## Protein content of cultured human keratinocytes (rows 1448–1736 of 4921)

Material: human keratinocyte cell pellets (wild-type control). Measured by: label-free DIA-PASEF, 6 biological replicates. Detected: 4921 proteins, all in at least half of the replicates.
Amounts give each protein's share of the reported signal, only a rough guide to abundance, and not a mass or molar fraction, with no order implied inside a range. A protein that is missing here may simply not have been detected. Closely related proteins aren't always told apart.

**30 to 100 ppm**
Gene	Protein id	Description
ABAT	P80404	4-aminobutyrate aminotransferase, mitochondrial
ACAA2	P42765	3-ketoacyl-CoA thiolase, mitochondrial
ACAD9	Q9H845	Complex I assembly factor ACAD9, mitochondrial
ACBD3	Q9H3P7	Golgi resident protein GCP60
ACIN1	Q9UKV3	Apoptotic chromatin condensation inducer in the nucleus
ACP2	P11117	Lysosomal acid phosphatase
ACTL6A	O96019	Actin-like protein 6A
ACY1	Q03154	Aminoacylase-1
ADAR	P55265	Double-stranded RNA-specific adenosine deaminase
ADO	Q96SZ5	2-aminoethanethiol dioxygenase
AGK	Q53H12	Acylglycerol kinase, mitochondrial
AGL	P35573	Glycogen debranching enzyme
AHCYL1	O43865	S-adenosylhomocysteine hydrolase-like protein 1
AIP	O00170	AH receptor-interacting protein
AKR7A2	O43488	Aflatoxin B1 aldehyde reductase member 2
ALDH1B1	P30837	Aldehyde dehydrogenase X, mitochondrial
ANP32B	Q92688	Acidic leucine-rich nuclear phosphoprotein 32 family member B
AP1G2	O75843	AP-1 complex subunit gamma-like 2
AP1M2	Q9Y6Q5	AP-1 complex subunit mu-2
AP3B1	O00203	AP-3 complex subunit beta-1
AP3S1	Q92572	AP-3 complex subunit sigma-1
ARFGAP1	Q8N6T3	ADP-ribosylation factor GTPase-activating protein 1
ARFGAP3	Q9NP61	ADP-ribosylation factor GTPase-activating protein 3
ARL1	P40616	ADP-ribosylation factor-like protein 1
ARPC5	O15511	Actin-related protein 2/3 complex subunit 5
ARSA	P15289	Arylsulfatase A
ASAH1	Q13510	Acid ceramidase
ASL	P04424	Argininosuccinate lyase
ATG3	Q9NT62	Ubiquitin-like-conjugating enzyme ATG3
ATOX1	O00244	Copper transport protein ATOX1
ATP2C1	P98194	Calcium-transporting ATPase type 2C member 1
ATP6V0A1	Q93050	V-type proton ATPase 116 kDa subunit a 1
ATP6V1C1	P21283	V-type proton ATPase subunit C 1
BAG3	O95817	BAG family molecular chaperone regulator 3
BPNT1	O95861	3'(2'),5'-bisphosphate nucleotidase 1
CA2	P00918	Carbonic anhydrase 2
CALM1/CALM2/CALM3	P0DP23	Calmodulin-1
CAMSAP2	Q08AD1	Calmodulin-regulated spectrin-associated protein 2
CARS2	Q9HA77	Probable cysteine--tRNA ligase, mitochondrial
CASP3	P42574	Caspase-3
CCAR1	Q8IX12	Cell division cycle and apoptosis regulator protein 1
CD82	P27701	CD82 antigen
CDK5RAP3	Q96JB5	CDK5 regulatory subunit-associated protein 3
CDK6	Q00534	Cyclin-dependent kinase 6
CDKN2A	P42771	Cyclin-dependent kinase inhibitor 2A
CFAP20	Q9Y6A4	Cilia- and flagella-associated protein 20
CHD4	Q14839	Chromodomain-helicase-DNA-binding protein 4
CHMP3	Q9Y3E7	Charged multivesicular body protein 3
CLINT1	Q14677	Clathrin interactor 1
CLPTM1	O96005	Putative lipid scramblase CLPTM1
CNP	P09543	2',3'-cyclic-nucleotide 3'-phosphodiesterase
COPS5	Q92905	COP9 signalosome complex subunit 5
CPD	O75976	Carboxypeptidase D
CPOX	P36551	Oxygen-dependent coproporphyrinogen-III oxidase, mitochondrial
CPSF6	Q16630	Cleavage and polyadenylation specificity factor subunit 6
CRYBG1	Q9Y4K1	Beta/gamma crystallin domain-containing protein 1
CRYZ	Q08257	Quinone oxidoreductase
CSNK1A1	P48729	Casein kinase I isoform alpha
CSNK2B	P67870	Casein kinase II subunit beta
CTPS1	P17812	CTP synthase 1
CUL2	Q13617	Cullin-2
CUL5	Q93034	Cullin-5
DARS2	Q6PI48	Aspartate--tRNA ligase, mitochondrial
DCTN4	Q9UJW0	Dynactin subunit 4
DDX18	Q9NVP1	ATP-dependent RNA helicase DDX18
DDX19B	Q9UMR2	ATP-dependent RNA helicase DDX19B
DDX23	Q9BUQ8	Probable ATP-dependent RNA helicase DDX23
DDX42	Q86XP3	ATP-dependent RNA helicase DDX42
DDX46	Q7L014	Probable ATP-dependent RNA helicase DDX46
DDX47	Q9H0S4	Probable ATP-dependent RNA helicase DDX47
DDX56	Q9NY93	Probable ATP-dependent RNA helicase DDX56
DEGS1	O15121	Sphingolipid delta(4)-desaturase DES1
DGKA	P23743	Diacylglycerol kinase alpha
DHCR24	Q15392	Delta(24)-sterol reductase
DIS3	Q9Y2L1	Exosome complex exonuclease RRP44
DKC1	O60832	H/ACA ribonucleoprotein complex subunit DKC1
DLG1	Q12959	Disks large homolog 1
DNAJC10	Q8IXB1	DnaJ homolog subfamily C member 10
DNAJC7	Q99615	DnaJ homolog subfamily C member 7
DNAJC9	Q8WXX5	DnaJ homolog subfamily C member 9
DSG3	P32926	Desmoglein-3
ECE1	P42892	Endothelin-converting enzyme 1
EFNB1	P98172	Ephrin-B1
ELP1	O95163	Elongator complex protein 1
EMC2	Q15006	ER membrane protein complex subunit 2
EMC8	O43402	ER membrane protein complex subunit 8
EMD	P50402	Emerin
ENAH	Q8N8S7	Protein enabled homolog
EPS15L1	Q9UBC2	Epidermal growth factor receptor substrate 15-like 1
ERAP2	Q6P179	Endoplasmic reticulum aminopeptidase 2
EXOC1	Q9NV70	Exocyst complex component 1
EXOC4	Q96A65	Exocyst complex component 4
FAHD1	Q6P587	Oxaloacetate tautomerase FAHD1, mitochondrial
FAM114A1	Q8IWE2	Protein NOXP20
FAM98B	Q52LJ0	Protein FAM98B
FHL2	Q14192	Four and a half LIM domains protein 2
FIS1	Q9Y3D6	Mitochondrial fission 1 protein
FKBP11	Q9NYL4	Peptidyl-prolyl cis-trans isomerase FKBP11
FKBP5	Q13451	Peptidyl-prolyl cis-trans isomerase FKBP5
FLAD1	Q8NFF5	FAD synthase
FMNL2	Q96PY5	Formin-like protein 2
FUBP3	Q96I24	Far upstream element-binding protein 3
FXR1	P51114	RNA-binding protein FXR1
GBP1	P32455	Guanylate-binding protein 1
GCDH	Q92947	Glutaryl-CoA dehydrogenase, mitochondrial
GDI1	P31150	Rab GDP dissociation inhibitor alpha
GEMIN5	Q8TEQ6	Gem-associated protein 5
GGCT	O75223	Gamma-glutamylcyclotransferase
GNA13	Q14344	Guanine nucleotide-binding protein subunit alpha-13
GNA15	P30679	Guanine nucleotide-binding protein subunit alpha-15
GNAI1	P63096	Guanine nucleotide-binding protein G(i) subunit alpha-1
GOPC	Q9HD26	Golgi-associated PDZ and coiled-coil motif-containing protein
GSDME	O60443	Gasdermin-E
HEBP1	Q9NRV9	Heme-binding protein 1
HKDC1	Q2TB90	Hexokinase HKDC1
HLA-B	P01889	HLA class I histocompatibility antigen, B alpha chain
HPCAL1	P37235	Hippocalcin-like protein 1
HSDL2	Q6YN16	Hydroxysteroid dehydrogenase-like protein 2
IDH3B	O43837	Isocitrate dehydrogenase [NAD] subunit beta, mitochondrial
IFI16	Q16666	Gamma-interferon-inducible protein 16
INF2	Q27J81	Inverted formin-2
IPO4	Q8TEX9	Importin-4
IST1	P53990	IST1 homolog
ISYNA1	Q9NPH2	Inositol-3-phosphate synthase 1
ITPR3	Q14573	Inositol 1,4,5-trisphosphate-gated calcium channel ITPR3
KGD4	P82909	Alpha-ketoglutarate dehydrogenase component 4
KIFBP	Q96EK5	KIF-binding protein
KPNA1	P52294	Importin subunit alpha-5
KPNA3	O00505	Importin subunit alpha-4
LACTB	P83111	Serine beta-lactamase-like protein LACTB, mitochondrial
LARP1	Q6PKG0	La-related protein 1
LBR	Q14739	Delta(14)-sterol reductase LBR
LPCAT2	Q7L5N7	Lysophosphatidylcholine acyltransferase 2
LRBA	P50851	Lipopolysaccharide-responsive and beige-like anchor protein
LRRFIP1	Q32MZ4	Leucine-rich repeat flightless-interacting protein 1
LSM2	Q9Y333	U6 snRNA-associated Sm-like protein LSm2
LUZP1	Q86V48	Leucine zipper protein 1
LYPLA2	O95372	Acyl-protein thioesterase 2
MAGT1	Q9H0U3	Dolichyl-diphosphooligosaccharide--protein glycosyltransferase subunit MAGT1
MAP7	Q14244	Ensconsin
MCM3	P25205	DNA replication licensing factor MCM3
MCU	Q8NE86	Calcium uniporter protein, mitochondrial
MED27	Q6P2C8	Mediator of RNA polymerase II transcription subunit 27
METAP2	P50579	Methionine aminopeptidase 2
MFSD10	Q14728	Major facilitator superfamily domain-containing protein 10
MMUT	P22033	Methylmalonyl-CoA mutase, mitochondrial
MOB1B/MOB1A	Q7L9L4	MOB kinase activator 1B
MPRIP	Q6WCQ1	Myosin phosphatase Rho-interacting protein
MRPL16	Q9NX20	Large ribosomal subunit protein uL16m
MRPL37	Q9BZE1	Large ribosomal subunit protein mL37
MRPL38	Q96DV4	Large ribosomal subunit protein mL38
MRPL41	Q8IXM3	Large ribosomal subunit protein mL41
MRPS11	P82912	Small ribosomal subunit protein uS11m
MRPS2	Q9Y399	Small ribosomal subunit protein uS2m
MRPS22	P82650	Small ribosomal subunit protein mS22
MRPS28	Q9Y2Q9	Small ribosomal subunit protein bS1m
MRPS33	Q9Y291	Small ribosomal subunit protein mS33
MRPS7	Q9Y2R9	Small ribosomal subunit protein uS7m
MRTO4	Q9UKD2	mRNA turnover protein 4 homolog
MTREX	P42285	Exosome RNA helicase MTR4
MTX1	Q13505	Metaxin-1
MYG1	Q9HB07	MYG1 exonuclease
MYO6	Q9UM54	Unconventional myosin-VI
NAPRT	Q6XQN6	Nicotinate phosphoribosyltransferase
NDUFA12	Q9UI09	NADH dehydrogenase [ubiquinone] 1 alpha subcomplex subunit 12
NDUFA5	Q16718	NADH dehydrogenase [ubiquinone] 1 alpha subcomplex subunit 5
NDUFB3	O43676	NADH dehydrogenase [ubiquinone] 1 beta subcomplex subunit 3
NDUFS2	O75306	NADH dehydrogenase [ubiquinone] iron-sulfur protein 2, mitochondrial
NDUFV1	P49821	NADH dehydrogenase [ubiquinone] flavoprotein 1, mitochondrial
NGDN	Q8NEJ9	Neuroguidin
NIFK	Q9BYG3	MKI67 FHA domain-interacting nucleolar phosphoprotein
NNT	Q13423	NAD(P) transhydrogenase, mitochondrial
NOLC1	Q14978	Nucleolar and coiled-body phosphoprotein 1
NPTN	Q9Y639	Neuroplastin
NRBP1	Q9UHY1	Nuclear receptor-binding protein
NRDC	O43847	Nardilysin
NT5C	Q8TCD5	5'(3')-deoxyribonucleotidase, cytosolic type
NTMT1	Q9BV86	N-terminal Xaa-Pro-Lys N-methyltransferase 1
NUDT19	A8MXV4	Acyl-coenzyme A diphosphatase NUDT19
NXN	Q6DKJ4	Nucleoredoxin
OXA1L	Q15070	Mitochondrial inner membrane protein OXA1L
PACS1	Q6VY07	Phosphofurin acidic cluster sorting protein 1
PAK4	O96013	Serine/threonine-protein kinase PAK 4
PAPSS1	O43252	Bifunctional 3'-phosphoadenosine 5'-phosphosulfate synthase 1
PARP4	Q9UKK3	Protein mono-ADP-ribosyltransferase PARP4
PARVA	Q9NVD7	Alpha-parvin
PEA15	Q15121	Astrocytic phosphoprotein PEA-15
PGM2	Q96G03	Phosphopentomutase
PI4K2A	Q9BTU6	Phosphatidylinositol 4-kinase type 2-alpha
PIR	O00625	Pirin
PKN2	Q16513	Serine/threonine-protein kinase N2
PLGRKT	Q9HBL7	Plasminogen receptor (KT)
PLOD1	Q02809	Procollagen-lysine,2-oxoglutarate 5-dioxygenase 1
PLPBP	O94903	Pyridoxal phosphate homeostasis protein
PML	P29590	Protein PML
POLR1D	P0DPB6	DNA-directed RNA polymerases I and III subunit RPAC2
POLR2A	P24928	DNA-directed RNA polymerase II subunit RPB1
PPIH	O43447	Peptidyl-prolyl cis-trans isomerase H
PPIL1	Q9Y3C6	Peptidyl-prolyl cis-trans isomerase-like 1
PPME1	Q9Y570	Protein phosphatase methylesterase 1
PPP2R5E	Q16537	Serine/threonine-protein phosphatase 2A 56 kDa regulatory subunit epsilon isoform
PPP5C	P53041	Serine/threonine-protein phosphatase 5
PRPF8	Q6P2Q9	Pre-mRNA-processing-splicing factor 8
PRPSAP2	O60256	Phosphoribosyl pyrophosphate synthase-associated protein 2
PRRC1	Q96M27	Protein PRRC1
PSMB8	P28062	Proteasome subunit beta type-8
PSME4	Q14997	Proteasome activator complex subunit 4
PSMF1	Q92530	Proteasome inhibitor PI31 subunit
PSPC1	Q8WXF1	Paraspeckle component 1
PTBP3	O95758	Polypyrimidine tract-binding protein 3
PTGFRN	Q9P2B2	Prostaglandin F2 receptor negative regulator
PTPRF	P10586	Receptor-type tyrosine-protein phosphatase F
QTRT1	Q9BXR0	Queuine tRNA-ribosyltransferase catalytic subunit 1
RAB3D	O95716	Ras-related protein Rab-3D
RAB9A	P51151	Ras-related protein Rab-9A
RHOG	P84095	Rho-related GTP-binding protein RhoG
RHOT2	Q8IXI1	Mitochondrial Rho GTPase 2
RNF149	Q8NC42	E3 ubiquitin-protein ligase RNF149
ROCK1	Q13464	Rho-associated protein kinase 1
RRAGC	Q9HB90	Ras-related GTP-binding protein C
RRP1	P56182	Ribosomal RNA processing protein 1 homolog A
RTKN	Q9BST9	Rhotekin
S100A8	P05109	Protein S100-A8
SACM1L	Q9NTJ5	Phosphatidylinositol-3-phosphatase SAC1
SCAMP2	O15127	Secretory carrier-associated membrane protein 2
SCAMP3	O14828	Secretory carrier-associated membrane protein 3
SCRIB	Q14160	Protein scribble homolog
SEC14L2	O76054	SEC14-like protein 2
SEC16A	O15027	Protein transport protein Sec16A
SEC23IP	Q9Y6Y8	SEC23-interacting protein
SETD7	Q8WTS6	Histone-lysine N-methyltransferase SETD7
SGPL1	O95470	Sphingosine-1-phosphate lyase 1
SGTA	O43765	Small glutamine-rich tetratricopeptide repeat-containing protein alpha
SKIC3	Q6PGP7	Superkiller complex protein 3
SLC16A1	P53985	Monocarboxylate transporter 1
SLC27A4	Q6P1M0	Long-chain fatty acid transport protein 4
SLC2A6	Q9UGQ3	Solute carrier family 2, facilitated glucose transporter member 6
SLC30A1	Q9Y6M5	Proton-coupled zinc antiporter SLC30A1
SLC35B2	Q8TB61	Adenosine 3'-phospho 5'-phosphosulfate transporter 1
SNW1	Q13573	SNW domain-containing protein 1
SNX12	Q9UMY4	Sorting nexin-12
SPCS3	P61009	Signal peptidase complex subunit 3
SPECC1L	Q69YQ0	Cytospin-A
SPR	P35270	Sepiapterin reductase
SRI	P30626	Sorcin
SRPK1	Q96SB4	SRSF protein kinase 1
SRRT	Q9BXP5	Serrate RNA effector molecule homolog
SRSF4	Q08170	Serine/arginine-rich splicing factor 4
STAM	Q92783	Signal transducing adapter molecule 1
STAMBP	O95630	STAM-binding protein
STAT3	P40763	Signal transducer and activator of transcription 3
STIM1	Q13586	Stromal interaction molecule 1
STX12	Q86Y82	Syntaxin-12
STX3	Q13277	Syntaxin-3
STX7	O15400	Syntaxin-7
SUMF2	Q8NBJ7	Inactive C-alpha-formylglycine-generating enzyme 2
SWAP70	Q9UH65	Switch-associated protein 70
TARDBP	Q13148	TAR DNA-binding protein 43
TAX1BP1	Q86VP1	Tax1-binding protein 1
TCERG1	O14776	Transcription elongation regulator 1
TFAM	Q00059	Transcription factor A, mitochondrial
TIMM13	Q9Y5L4	Mitochondrial import inner membrane translocase subunit Tim13
TIMM44	O43615	Mitochondrial import inner membrane translocase subunit TIM44
TM9SF1	O15321	Transmembrane 9 superfamily member 1
TMEM192	Q8IY95	Transmembrane protein 192
TMEM40	Q8WWA1	Transmembrane protein 40
TNS4	Q8IZW8	Tensin-4
TOM1	O60784	Target of Myb1 membrane trafficking protein
TOM1L1	O75674	TOM1-like protein 1
TOMM20	Q15388	Mitochondrial import receptor subunit TOM20 homolog
TOMM34	Q15785	Mitochondrial import receptor subunit TOM34
TPP1	O14773	Tripeptidyl-peptidase 1
TRMT10C	Q7L0Y3	tRNA methyltransferase 10 homolog C
TRMT112	Q9UI30	Multifunctional methyltransferase subunit TRM112-like protein
TSPO	P30536	Translocator protein
TTC1	Q99614	Tetratricopeptide repeat protein 1
UBA3	Q8TBC4	NEDD8-activating enzyme E1 catalytic subunit
UBLCP1	Q8WVY7	Ubiquitin-like domain-containing CTD phosphatase 1
UBR4	Q5T4S7	E3 ubiquitin-protein ligase UBR4
UBXN4	Q92575	UBX domain-containing protein 4
UFC1	Q9Y3C8	Ubiquitin-fold modifier-conjugating enzyme 1
UMPS	P11172	Uridine 5'-monophosphate synthase
UROD	P06132	Uroporphyrinogen decarboxylase
WDR36	Q8NI36	WD repeat-containing protein 36
WDR43	Q15061	WD repeat-containing protein 43
WDR77	Q9BQA1	Methylosome protein WDR77
XRN2	Q9H0D6	5'-3' exoribonuclease 2
YTHDF3	Q7Z739	YTH domain-containing family protein 3
ZFR	Q96KR1	Zinc finger RNA-binding protein